**Claudin-3 (Cldn3) in Mus musculus**

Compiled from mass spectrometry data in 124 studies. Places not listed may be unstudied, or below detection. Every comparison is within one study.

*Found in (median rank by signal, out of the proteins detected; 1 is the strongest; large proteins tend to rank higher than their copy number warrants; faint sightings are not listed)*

- intestinal epithelial cells [rank 340 of 7300 (1 study)]
- hepatoma cells [rank 470 of 8600 (1 study)]
- small intestine epithelium [rank 350 of 4200 (2 studies, 320 to 390)]
- small intestine [rank 430 of 6000 (2 studies, 410 to 450)]
- intestinal smooth muscle [rank 170 of 960 (1 study)]
- mIMCD3 cells [rank 590 of 5400 (1 study)]
- large intestine [rank 700 of 7300 (1 study)]
- colon enterocytes [rank 380 of 1500 (1 study)]
- intestinal crypt (Paneth cell-enriched) [rank 320 of 1000 (1 study)]
- colon absorptive progenitor cells [rank 420 of 1600 (1 study)]
- jejunum [rank 780 of 5400 (3 studies, 530 to 2000)]
- distal colon [rank 870 of 6000 (1 study)]
- intestinal villus [rank 400 of 1000 (1 study)]
- colon secretory progenitor cells [rank 430 of 1100 (1 study)]
- proximal colon [rank 1000 of 5900 (1 study)]
- LM3 cells [rank 1000 of 5800 (1 study)]
- colon tuft cells [rank 390 of 830 (1 study)]
- feces (microbial community with Mus musculus) [rank 370 of 750 (1 study)]
- colon epithelium (Mus musculus with Citrobacter rodentium) [rank 1200 of 6300 (1 study)]
- ileum (Mus musculus with Schistosoma mansoni) [rank 530 of 1100 (1 study)]
- colon crypt stem cells [rank 660 of 1600 (1 study)]
- intestinal crypts [rank 1000 of 3800 (2 studies, 160 to 1900)]
- olfactory bulb [rank 1200 of 3600 (1 study)]
- intestinal organoids [rank 1400 of 4600 (3 studies, 1200 to 1400)]
- pancreatic cancer organoids [rank 1400 of 5100 (1 study)]
- prostate [rank 1100 of 3100 (2 studies, 1000 to 1200)]
- intestine [rank 1800 of 7600 (3 studies, 690 to 3300)]
- cecum [rank 1400 of 4200 (1 study)]
- Paneth cells [rank 1400 of 4600 (1 study)]
- Paneth cells (Mus musculus with Salmonella enterica) [rank 1400 of 4600 (1 study)]
- colon [rank 1200 of 3400 (11 studies, middle half 1000 to 1600)]
- colon (Mus musculus with Citrobacter rodentium) [rank 1600 of 4700 (1 study)]
- ileum [rank 960 of 1600 (3 studies, 470 to 1000)]
- colon epithelial cells [rank 1700 of 4700 (5 studies, 690 to 3500)]
- submandibular gland [rank 1600 of 3900 (1 study)]
- pancreas [rank 2300 of 7000 (3 studies, 200 to 2400)]
- lung [rank 2400 of 7900 (7 studies, 2000 to 3900)]
- alveolar type 2 cells [rank 1800 of 3700 (1 study)]
- liver [rank 2200 of 5400 (54 studies, middle half 1700 to 2800)]
- small cell lung cancer cells [rank 2300 of 5700 (1 study)]
- hepatocytes [rank 2000 of 3900 (5 studies, 720 to 4500)]
- primary hepatocytes [rank 2300 of 4900 (2 studies, 1600 to 3100)]
- sublingual gland [rank 2100 of 3900 (1 study)]
- kidney medullary cells [rank 2700 of 4200 (1 study)]
- epididymal white adipose tissue [rank 3100 of 4400 (1 study)]
- Hepa 1-6 cells [rank 4700 of 7800 (1 study)]
- kidney [rank 5200 of 7900 (5 studies, 3100 to 6300)]
- testis [rank 5400 of 8400 (1 study)]

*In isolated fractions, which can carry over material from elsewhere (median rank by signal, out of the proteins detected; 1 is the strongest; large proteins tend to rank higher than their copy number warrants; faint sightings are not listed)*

- 4T1 cells, small extracellular vesicles [rank 110 of 3300 (2 studies, 51 to 160)]
- pancreas, peptide fraction (molecular weight cut-off filtrate) [rank 110 of 510 (1 study)]
- intestinal organoids, mitochondria [rank 550 of 2700 (1 study)]

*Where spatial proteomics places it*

- plasma membrane [liver]

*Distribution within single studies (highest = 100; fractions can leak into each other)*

- liver 100, kidney 23, brain 12
- liver 100, kidney 24, brain 13
- small intestine 100, large intestine 86, liver 24, lung 13
- fractions of 4T1 cells: small extracellular vesicles 100, motile vesicles 69, 2800 g pellet 29, blebbisomes 28, down to large extracellular vesicles 26

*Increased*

- brain of C57BL/6J mice; 4 weeks vs 1 week of age: 1.9-fold (n=9)
- mouse E14Tg2a embryonic stem cells; epiblast-like stem cells (72 h) vs 2iL ground state: 1.6-fold (n=3)
- mouse E14Tg2a embryonic stem cells; 2iL to serum/LIF for 3 days vs 2iL: 1.8-fold (n=3)
- mini-gut organoids grown from mouse Lgr5+ intestinal stem cells in Matrigel; differentiated enterocyte-like state (Wnt inhibition with IWP-2) vs crypt-like state (Wnt stimulation with CHIR99021): 1.7-fold (n=3)
- mini-gut organoids grown in Matrigel from mouse Lgr5+ intestinal stem cells; differentiated (Wnt inhibition, IWP-2) vs crypt-like (Wnt stimulation, CHIR99021): 1.7-fold (n=3)
- liver of C57BL/6N-background mice; Apc/Smad4 intestinal cancer cachexia vs wild-type littermates, males: 1.4-fold (n=2)
- liver of mice; CDAHFD vs regular chow: 1.6-fold (n=6)
- liver of female Lal-/- (lysosomal acid lipase-deficient) mice; lanifibranor (30 mg/kg, 21 days) vs vehicle: 3.2-fold (n=4)
- cytoplasmic fraction of livers from 3-month-old C57BL/6 mice; p62 T352A knock-in vs p62 wild type, both with hepatocyte Atg7 knockout: 2-fold
- liver of mice; treadmill exercise training vs sedentary, both on a high-fat diet: 1.5-fold (n=8)
- primary hepatocytes isolated from liver of adult male C57BL/6NTac mice and 2D-cultured vs liver of adult male C57BL/6NTac mice; 24 h 2D culture of primary hepatocytes vs whole liver: 2.1-fold (n=8)

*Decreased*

- single pre-implantation mouse embryos; FOXO inhibitor vs none, both under mTOR inhibitor for 2 days: 2-fold (n=5)
- cultured mouse keratinocytes co-cultured with dermal fibroblasts; Foxn1 overexpression vs GFP control, both in normoxia: 2.6-fold
- cultured mouse keratinocytes co-cultured with dermal fibroblasts; Foxn1 overexpression vs GFP control, both in hypoxia: 2.2-fold
- liver of C57BL/6N-background mice; Apc/Smad4 intestinal cancer cachexia vs wild-type littermates, females: 1.4-fold (n=2)
- cytoplasmic fraction of livers from 3-month-old C57BL/6 mice; hepatocyte-specific Atg7 knockout vs control: 2-fold
- liver of mice; high-fat diet vs normal chow diet: 1.8-fold (n=8)
- whole lung of C57BL/6 mice; old (24 months) vs young (3 months): quantified only in young (n=4)

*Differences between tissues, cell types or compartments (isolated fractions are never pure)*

- Mus musculus 4T1 cells; big EVs vs small EVs: 3.1-fold lower (n=3)
- extracellular vesicles from mouse 4T1 breast cancer cells; MoVes vs large EVs: 2.2-fold higher (n=3)
- Salmonella-infected cecal mucosa of adult C57BL/6 mice, laser-capture microdissected, day 3 after infection; FnBPA5-positive vs FnBPA5-negative regions: 4.6-fold lower (n=4)
- Mus musculus; villi vs crypts, both pair-fed: 1.6-fold higher (n=7)
- Mus musculus; liver vs brain: 8.7-fold higher (n=2)
- Mus musculus; liver vs brain: 7.5-fold higher (n=2)
- Mus musculus; epithelial cell-enriched fraction vs whole jejunum tissue: 1.7-fold higher (n=9)